**Proteome of distant non-tumorous liver in mice without hepatocellular carcinoma recurrence (rows 1–252 of 4537)**

Liver tissue away from the tumour site was collected from mice in a model of hepatocellular carcinoma recurrence. These samples come from animals whose cancer did not recur. The study set out to find molecular features of the background liver that predict whether the cancer will return, with attention to the ubiquitin-directed ATPase VCP and the proteasome.

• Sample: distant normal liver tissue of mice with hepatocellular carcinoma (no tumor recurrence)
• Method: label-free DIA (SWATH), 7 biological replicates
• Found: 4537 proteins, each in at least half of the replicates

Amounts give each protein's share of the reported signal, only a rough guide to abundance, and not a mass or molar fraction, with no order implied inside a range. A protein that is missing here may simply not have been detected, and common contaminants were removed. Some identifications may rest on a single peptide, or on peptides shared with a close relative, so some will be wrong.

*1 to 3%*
• Adh1 – Alcohol dehydrogenase 1 [P00329]
• Fabp1 – Fatty acid-binding protein, liver [P12710]
• Hba-a1 – Alpha globin 1 (Alpha globin 2) (Alpha-globin) (Globin c1) (Hemoglobin alpha, adult chain 1) (Hemoglobin alpha, adult chain 2) [Q91VB8]
• Hbbt1 – Beta-globin [A8DUL0]

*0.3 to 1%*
• Acaa2 – 3-ketoacyl-CoA thiolase, mitochondrial [Q8BWT1]
• Actg1 – Actin, cytoplasmic 2 [P63260]
• Ahcy – Adenosylhomocysteinase [P50247]
• Akr1c6 – Estradiol 17 beta-dehydrogenase 5 [P70694]
• Alb – Albumin [P07724]
• Aldh1l1 – Cytosolic 10-formyltetrahydrofolate dehydrogenase [Q8R0Y6]
• Aldh2 – Aldehyde dehydrogenase, mitochondrial [P47738]
• Aldob – Fructose-bisphosphate aldolase B [Q91Y97]
• Arg1 – Arginase-1 [Q61176]
• Ass1 – Argininosuccinate synthase [P16460]
• Atp5f1a – ATP synthase F(1) complex subunit alpha, mitochondrial [Q03265]
• Atp5f1b – ATP synthase F(1) complex catalytic subunit beta, mitochondrial [P56480]
• Bhmt – Betaine--homocysteine S-methyltransferase 1 [O35490]
• Ca3 – Carbonic anhydrase 3 [P16015]
• Cat – Catalase [P24270]
• Ces3a – Carboxylesterase 3A [Q63880]
• Cps1 – Carbamoyl-phosphate synthase [ammonia], mitochondrial [Q8C196]
• Eef1a1 – Elongation factor 1-alpha 1 [P10126]
• Eno1 – Alpha-enolase [P17182]
• Gapdh – Glyceraldehyde-3-phosphate dehydrogenase [P16858]
• Got2 – Aspartate aminotransferase, mitochondrial [P05202]
• Gsta3 – Glutathione S-transferase A3 [P30115]
• Gstm1 – glutathione transferase (EC 2.5.1.18) [F6WHQ7]
• Gstp1 – Glutathione S-transferase P 1 [P19157]
• H2bc7 – Histone H2B type 1-F/J/L [P10853]
• H4c1 – Histone H4 [P62806]
• Hmgcs2 – Hydroxymethylglutaryl-CoA synthase, mitochondrial [P54869]
• Hspe1 – 10 kDa heat shock protein, mitochondrial [Q64433]
• Ldha – L-lactate dehydrogenase A chain [P06151]
• Mdh1 – Malate dehydrogenase, cytoplasmic [P14152]
• Mup2 – Major urinary protein 2 [P11589]
• Prdx1 – Peroxiredoxin-1 [P35700]
• Prdx6 – Peroxiredoxin-6 (EC 1.11.1.27) [D3Z0Y2]
• Rgn – Regucalcin [Q64374]
• Selenbp2 – Methanethiol oxidase (MTO) (EC 1.8.3.4) (Selenium-binding protein 1) [A0A0R4J135]
• Serpina1d – Alpha-1-antitrypsin 1-4 [Q00897]
• Slc25a5 – ADP/ATP translocase 2 [P51881]
• Sord – Sorbitol dehydrogenase [Q64442]

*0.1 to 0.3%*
• Abhd14b – Putative protein-lysine deacylase ABHD14B (Alpha/beta hydrolase domain-containing protein 14B) [A0A087WP24]
• Acadl – Long-chain specific acyl-CoA dehydrogenase, mitochondrial [P51174]
• Acat1 – Acetyl-CoA acetyltransferase, mitochondrial [Q8QZT1]
• Acat3 – Acetyl-Coenzyme A acetyltransferase 3 [Q80X81]
• Acsl1 – Long-chain-fatty-acid--CoA ligase 1 [P41216]
• Adh5 – Alcohol dehydrogenase class-3 [P28474]
• Adk – Adenosine kinase [P55264]
• Ak2 – Adenylate kinase 2 [F7BP55]
• Ak3 – GTP:AMP phosphotransferase AK3, mitochondrial [Q9WTP7]
• Akr1a1 – Aldo-keto reductase family 1 member A1 [Q9JII6]
• Akr1c13 – Aldo-keto reductase family 1 member C13 [Q8VC28]
• Akr1d1 – Aldo-keto reductase family 1 member D1 [Q8VCX1]
• Aldh1a1 – Aldehyde dehydrogenase 1A1 [P24549]
• Aldh4a1 – Delta-1-pyrroline-5-carboxylate dehydrogenase, mitochondrial [Q8CHT0]
• Aldh6a1 – Methylmalonate-semialdehyde/malonate-semialdehyde dehydrogenase [acylating], mitochondrial [Q9EQ20]
• Aldh7a1 – Alpha-aminoadipic semialdehyde dehydrogenase [Q9DBF1]
• Aldh9a1 – 4-trimethylaminobutyraldehyde dehydrogenase [Q9JLJ2]
• Apoa1 – Apolipoprotein A-I [Q00623]
• Asl – Argininosuccinate lyase [Q91YI0]
• Atad3a – ATPase family AAA domain-containing protein 3A [Q925I1]
• Atp5f1d – ATP synthase F(1) complex subunit delta, mitochondrial [Q9D3D9]
• Atp5me – ATP synthase F(0) complex subunit e, mitochondrial [Q06185]
• Atp5mf – ATP synthase F(0) complex subunit f, mitochondrial [P56135]
• Atp5pb – ATP synthase peripheral stalk subunit b, mitochondrial [Q9CQQ7]
• Atp5pf – ATP synthase peripheral stalk subunit F6, mitochondrial [P97450]
• Calr – Calreticulin [P14211]
• Ces1d – Carboxylesterase 1D [Q8VCT4]
• Ces1f – Carboxylesterase 1F [Q91WU0]
• Ces2a – Pyrethroid hydrolase Ces2a [Q8QZR3]
• Ces3b – Carboxylesterase 3B [Q8VCU1]
• Comt – Catechol O-methyltransferase [O88587]
• Cox4i1 – Cytochrome c oxidase subunit 4 isoform 1, mitochondrial [P19783]
• Cox5b – Cytochrome c oxidase subunit 5B, mitochondrial [P19536]
• Cox7c – Cytochrome c oxidase subunit 7C, mitochondrial [P17665]
• Cs – Citrate synthase, mitochondrial [Q9CZU6]
• Csad – Cysteine sulfinic acid decarboxylase [Q9DBE0]
• Cth – Cystathionine gamma-lyase [Q8VCN5]
• Cyb5a – Cytochrome b5 [P56395]
• Cyb5r3 – NADH-cytochrome b5 reductase 3 [Q9DCN2]
• Cycs – Cytochrome c, somatic [P62897]
• Cyp2c29 – Cytochrome P450 2C29 [Q64458]
• Cyp2d10 – Cytochrome P450 2D10 [P24456]
• Cyp2f2 – Cytochrome P450 2F2 [P33267]
• Cyp3a11 – Cytochrome P450 3A11 [Q64459]
• Dbi – Acyl-CoA-binding protein [P31786]
• Decr1 – 2,4-dienoyl-CoA reductase [(3E)-enoyl-CoA-producing], mitochondrial [Q9CQ62]
• Dld – Dihydrolipoyl dehydrogenase, mitochondrial [O08749]
• Dlst – Dihydrolipoyllysine-residue succinyltransferase component of 2-oxoglutarate dehydrogenase complex, mitochondrial [Q9D2G2]
• Dstn – Destrin [Q9R0P5]
• Echs1 – Enoyl-CoA hydratase, mitochondrial [Q8BH95]
• Eef1b – Elongation factor 1-beta [O70251]
• Eef1d – Elongation factor 1-delta [A0A0R4J1L2]
• Eef2 – Elongation factor 2 [P58252]
• Ephx1 – Epoxide hydrolase 1 [Q9D379]
• Ephx2 – Bifunctional epoxide hydrolase 2 [P34914]
• Etfa – Electron transfer flavoprotein subunit alpha, mitochondrial [Q99LC5]
• Etfb – Electron transfer flavoprotein subunit beta [Q9DCW4]
• Fabp5 – Fatty acid-binding protein 5 [Q05816]
• Fah – Fumarylacetoacetase [P35505]
• Fasn – Fatty acid synthase [P19096]
• FBP1 – Fructose-1,6-bisphosphatase (EC 3.1.3.11) [Q9QXB3]
• Fh – Fumarate hydratase, mitochondrial [P97807]
• Gcdh – Glutaryl-CoA dehydrogenase, mitochondrial [Q60759]
• Glo1 – Lactoylglutathione lyase [Q9CPU0]
• Glud1 – Glutamate dehydrogenase 1, mitochondrial [P26443]
• Gnmt – Glycine N-methyltransferase [Q9QXF8]
• Gpd1 – Glycerol-3-phosphate dehydrogenase [NAD(+)], cytoplasmic [P13707]
• Gpx1 – Glutathione peroxidase 1 [P11352]
• Grhpr – Glyoxylate reductase/hydroxypyruvate reductase [Q91Z53]
• Gstz1 – Maleylacetoacetate isomerase [Q9WVL0]
• H1-4 – Histone H1.4 [P43274]
• H2az1 – Histone H2A.Z [P0C0S6]
• H3-5 – Histone H3.3C [P02301]
• Haao – 3-hydroxyanthranilate 3,4-dioxygenase [Q78JT3]
• Hadh – Hydroxyacyl-coenzyme A dehydrogenase, mitochondrial [Q61425]
• Hadha – Trifunctional enzyme subunit alpha, mitochondrial [Q8BMS1]
• Hadhb – Trifunctional enzyme subunit beta, mitochondrial [Q99JY0]
• Hint1 – Adenosine 5'-monophosphoramidase HINT1 [P70349]
• Hnrnpk – Heterogeneous nuclear ribonucleoprotein K [B2M1R6]
• Hoga1 – 4-hydroxy-2-oxoglutarate aldolase, mitochondrial [Q9DCU9]
• Hpd – 4-hydroxyphenylpyruvate dioxygenase [P49429]
• Hsd17b10 – Hydroxysteroid (17-beta) dehydrogenase 10 [A2AFQ2]
• Hsp90ab1 – Heat shock protein HSP 90-beta [P11499]
• Hsp90b1 – Endoplasmin [P08113]
• Hspa5 – Endoplasmic reticulum chaperone BiP [P20029]
• Hspa8 – Heat shock cognate 71 kDa protein [P63017]
• Hspa9 – Stress-70 protein, mitochondrial [P38647]
• Hspd1 – 60 kDa heat shock protein, mitochondrial [P63038]
• Idh1 – Isocitrate dehydrogenase [NADP] cytoplasmic [O88844]
• Inmt – Indolethylamine N-methyltransferase [P40936]
• Krt18 – Keratin, type I cytoskeletal 18 [P05784]
• Krt8 – Keratin, type II cytoskeletal 8 [P11679]
• Map3k19 – Mitogen-activated protein kinase kinase kinase 19 [E9Q3S4]
• Mdh2 – Malate dehydrogenase, mitochondrial [P08249]
• Me1 – NADP-dependent malic enzyme [P06801]
• Mgst1 – Microsomal glutathione S-transferase 1 [Q91VS7]
• Mmut – Methylmalonyl-CoA mutase, mitochondrial [P16332]
• Mtarc2 – Mitochondrial amidoxime reducing component 2 [Q922Q1]
• Mtco2 – Cytochrome c oxidase subunit 2 [P00405]
• Mthfd1 – C-1-tetrahydrofolate synthase, cytoplasmic [Q922D8]
• Ndrg2 – Protein NDRG2 [Q9QYG0]
• Ndufa4 – Cytochrome c oxidase subunit NDUFA4 [Q62425]
• Nipsnap1 – Protein NipSnap homolog 1 [O55125]
• Nme1 – Nucleoside diphosphate kinase A [P15532]
• Nudt7 – Peroxisomal coenzyme A diphosphatase NUDT7 [Q99P30]
• Otc – Ornithine transcarbamylase, mitochondrial [P11725]
• P4hb – Protein disulfide-isomerase [P09103]
• Pah – Phenylalanine-4-hydroxylase [P16331]
• Park7 – Parkinson disease protein 7 homolog [Q99LX0]
• Pc – Pyruvate carboxylase, mitochondrial [Q05920]
• Pcbd1 – Pterin-4-alpha-carbinolamine dehydratase [P61458]
• Pdia3 – Protein disulfide-isomerase A3 [P27773]
• Pfn1 – Profilin-1 [P62962]
• Pgk1 – Phosphoglycerate kinase 1 [P09411]
• Pgm1 – Phosphoglucomutase-1 [Q9D0F9]
• Pgrmc1 – Membrane-associated progesterone receptor component 1 [O55022]
• Phb1 – Prohibitin 1 [P67778]
• Pklr – Pyruvate kinase (EC 2.7.1.40) [A7MCU9]
• Ppa1 – Inorganic pyrophosphatase [Q9D819]
• Ppia – Peptidyl-prolyl cis-trans isomerase A [P17742]
• Ppib – Peptidyl-prolyl cis-trans isomerase B [P24369]
• Prdx2 – Peroxiredoxin-2 [Q61171]
• Prdx5 – Peroxiredoxin-5, mitochondrial [P99029]
• Ptms – Parathymosin [Q9D0J8]
• Pygl – Glycogen phosphorylase, liver form [Q9ET01]
• Pzp – Pregnancy zone protein [Q61838]
• Q9CY06 – Globin domain-containing protein
• Qdpr – Dihydropteridine reductase [Q8BVI4]
• Rdh7 – Retinol dehydrogenase 7 [O88451]
• Rida – 2-iminobutanoate/2-iminopropanoate deaminase [P52760]
• Rpl12 – Large ribosomal subunit protein uL11 [P35979]
• Rpl13a – Large ribosomal subunit protein uL13 [P19253]
• Rpl23a – Large ribosomal subunit protein uL23 [P62751]
• Rpl26 – Large ribosomal subunit protein uL24 [P61255]
• Rpl27a – Large ribosomal subunit protein uL15 [P14115]
• Rpl34 – Large ribosomal subunit protein eL34 [Q9D1R9]
• Rpl35a – Large ribosomal subunit protein eL33 [O55142]
• Rpl4 – Large ribosomal subunit protein uL4 [Q9D8E6]
• Rpl6 – Large ribosomal subunit protein eL6 [P47911]
• Rpl7a – Large ribosomal subunit protein eL8 [P12970]
• Rplp2 – Large ribosomal subunit protein P2 [P99027]
• Rps11 – Small ribosomal subunit protein uS17 [P62281]
• Rps13 – Small ribosomal subunit protein uS15 [P62301]
• Rps15a – Small ribosomal subunit protein uS8 [P62245]
• Rps18 – Small ribosomal subunit protein uS13 [P62270]
• Rps25 – Small ribosomal subunit protein eS25 [P62852]
• Rps26 – Small ribosomal subunit protein eS26 [P62855]
• Rps27a – Ubiquitin-ribosomal protein eS31 fusion protein [P62983]
• Rps3 – Small ribosomal subunit protein uS3 [P62908]
• Rps6 – Small ribosomal subunit protein eS6 [P62754]
• Rps8 – Small ribosomal subunit protein eS8 [P62242]
• Rpsa – Small ribosomal subunit protein uS2 [P14206]
• Sardh – Sarcosine dehydrogenase, mitochondrial [Q99LB7]
• Scp2 – Sterol carrier protein 2 [P32020]
• Sephs2 – Selenide, water dikinase 2 [P97364]
• Sfn – 14-3-3 protein sigma [O70456]
• Slc25a3 – Solute carrier family 25 member 3 [Q8VEM8]
• Taldo1 – Transaldolase [Q93092]
• Tf – Serotransferrin [Q921I1]
• Tkfc – Triokinase/FMN cyclase [Q8VC30]
• Tkt – Transketolase [P40142]
• Tpi1 – Triosephosphate isomerase [P17751]
• Tst – Thiosulfate sulfurtransferase [P52196]
• Tuba4a – Tubulin alpha-4A chain [P68368]
• Tubb4b – Tubulin beta-4B chain [P68372]
• Txn – Thioredoxin [P10639]
• Ugp2 – UTP--glucose-1-phosphate uridylyltransferase [Q91ZJ5]
• Ugt1a9 – UDP-glucuronosyltransferase 1A9 [Q62452]
• Ugt2b1 – UDP-glucuronosyltransferase (EC 2.4.1.17) [Q8R084]
• Ugt2b17 – UDP-glucuronosyltransferase 2B17 [P17717]
• Ugt2b36 – UDP-glucuronosyltransferase (EC 2.4.1.17) [B9EIY3]
• Uox – Uricase [P25688]
• Uqcrb – Cytochrome b-c1 complex subunit 7 [Q9D855]
• Uqcrc1 – Cytochrome b-c1 complex subunit 1, mitochondrial [Q9CZ13]
• Urah – 5-hydroxyisourate hydrolase [Q9CRB3]
• Ywhae – 14-3-3 protein epsilon [P62259]
• Ywhag – 14-3-3 protein gamma [P61982]

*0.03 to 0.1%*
• Acadm – Medium-chain specific acyl-CoA dehydrogenase, mitochondrial [P45952]
• Acads – Short-chain specific acyl-CoA dehydrogenase, mitochondrial [Q07417]
• Acly – ATP citrate synthase (EC 2.3.3.8) [Q3TS02]
• Afg2a – ATPase family gene 2 protein homolog A [Q3UMC0]
• Anxa5 – Annexin A5 [P48036]
• Aox3 – Aldehyde oxidase 3 [G3X982]
• Atp5po – ATP synthase peripheral stalk subunit OSCP, mitochondrial [Q9DB20]
• Cox6c – Cytochrome c oxidase subunit 6C [Q9CPQ1]
• Cyc1 – Cytochrome c1, heme protein, mitochondrial [Q9D0M3]
• Cyp27a1 – Sterol 26-hydroxylase, mitochondrial [Q9DBG1]
• Cyp2e1 – Cytochrome P450 2E1 [Q05421]
• Dlat – Dihydrolipoyllysine-residue acetyltransferase component of pyruvate dehydrogenase complex, mitochondrial [Q8BMF4]
• Gpt – Alanine aminotransferase 1 [Q8QZR5]
• Hint2 – Adenosine 5'-monophosphoramidase HINT2 [Q9D0S9]
• Hsd11b1 – 11-beta-hydroxysteroid dehydrogenase 1 [P50172]
• Hsd17b4 – Peroxisomal multifunctional enzyme type 2 [P51660]
• Keg1 – Glycine N-acyltransferase-like protein Keg1 [Q9DCY0]
• Lap3 – Cytosol aminopeptidase [Q9CPY7]
• Mat1a – S-adenosylmethionine synthase isoform type-1 [Q91X83]
• Mtatp8 – ATP synthase F(0) complex subunit 8 [P03930]
• Mttp – Microsomal triglyceride transfer protein large subunit [O08601]
• Pbld1 – Phenazine biosynthesis-like domain-containing protein 1 [Q9DCG6]
• Rpl13 – Large ribosomal subunit protein eL13 [P47963]
• Rpl18 – Large ribosomal subunit protein eL18 [P35980]
• Rpl3 – Large ribosomal subunit protein uL3 [P27659]
• Rpl8 – Large ribosomal subunit protein uL2 [P62918]
• Rps3a – Small ribosomal subunit protein eS1 [P97351]
• Rps4x – Small ribosomal subunit protein eS4 [P62702]
• Sdha – Succinate dehydrogenase [ubiquinone] flavoprotein subunit, mitochondrial [Q8K2B3]
• Sec14l2 – SEC14-like protein 2 [Q99J08]
• Sod1 – Superoxide dismutase [Cu-Zn] [P08228]
• Spr – Sepiapterin reductase [Q64105]
• Suclg1 – Succinate--CoA ligase [ADP/GDP-forming] subunit alpha, mitochondrial [Q9WUM5]

Classic hepatocyte proteins rank near the top, including Fabp1, Adh1, albumin, aldolase B, Bhmt and the urea cycle enzymes Cps1, Ass1, Otc and Arg1. Detoxification enzymes such as glutathione S-transferases, Aldh2 and catalase are also abundant. The prominent haemoglobin chains come from blood retained in this highly vascular organ.